**RFS4, Probable galactinol--sucrose galactosyltransferase 4 in Arabidopsis thaliana**

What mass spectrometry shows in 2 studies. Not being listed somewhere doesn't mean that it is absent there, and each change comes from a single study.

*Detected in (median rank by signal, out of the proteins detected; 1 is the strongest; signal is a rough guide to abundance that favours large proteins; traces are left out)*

  seed	no. 2100 of 7800 (1 study)

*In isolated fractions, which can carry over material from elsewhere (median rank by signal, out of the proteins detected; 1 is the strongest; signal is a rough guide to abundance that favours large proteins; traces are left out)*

  seed, polysomes	no. 1600 of 6400 (1 study)

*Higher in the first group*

  Cvi-0 vs Col-0, imbibed seeds, monosomal fraction [seeds of Arabidopsis thaliana accession Cvi-0 vs seeds of Arabidopsis thaliana accession Col-0]: 3.6x (n=3)
  Cvi-0 vs Col-0, imbibed seeds, polysomal fraction [seeds of Arabidopsis thaliana accession Cvi-0 vs seeds of Arabidopsis thaliana accession Col-0]: 3.3x (n=3)

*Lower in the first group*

  imbibed (48 h) vs after-ripened seeds, monosomal fraction [seeds of Arabidopsis thaliana accession Col-0]: 6.6x (n=3)
  imbibed (48 h) vs freshly harvested seeds, polysomal fraction [seeds of Arabidopsis thaliana accession Col-0]: 4.2x (n=3)
  imbibed (48 h) vs after-ripened seeds, monosomal fraction [seeds of Arabidopsis thaliana accession Cvi-0]: 2.2x (n=3)